# Schizosaccharomyces pombe DNA mismatch repair protein msh6 (msh6)

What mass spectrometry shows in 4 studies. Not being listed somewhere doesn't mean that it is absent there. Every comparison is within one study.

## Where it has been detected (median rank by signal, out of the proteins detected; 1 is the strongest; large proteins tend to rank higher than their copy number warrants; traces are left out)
- cultured cells	rank 2300 of 3600 (1 study)

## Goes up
- thiamine (3 h, slp1 repression) vs no thiamine (3 h), in fission yeast p41-nmt1:slp1 cells grown in EMM: 4.1x (n=4)
- thiamine (4 h, slp1 repression) vs 0 h, in fission yeast p41-nmt1:slp1 cells grown in EMM: 4.6x (n=4)
- thiamine (5 h, slp1 repression) vs 0 h, in fission yeast p41-nmt1:slp1 cells grown in EMM: 5.1x (n=4)
- thiamine (6 h, slp1 repression) vs 0 h, in fission yeast p41-nmt1:slp1 cells grown in EMM: 5.2x (n=4)
- phosphate-free medium for 4 h vs before starvation, in Schizosaccharomyces pombe whole-cell lysates: 1.4x
- phosphate-free medium for 8 h vs before starvation, in Schizosaccharomyces pombe whole-cell lysates: 1.5x
- phosphate-free medium for 12 h vs before starvation, in Schizosaccharomyces pombe whole-cell lysates: 1.5x
- phosphate-free medium for 24 h vs before starvation, in Schizosaccharomyces pombe whole-cell lysates: 1.5x

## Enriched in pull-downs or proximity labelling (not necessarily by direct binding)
- GFP-CENP-A (Cnp1) pull-down vs untagged control, in anti-GFP pull-downs of MNase-solubilized chromatin from fission yeast cells: 27x (n=4)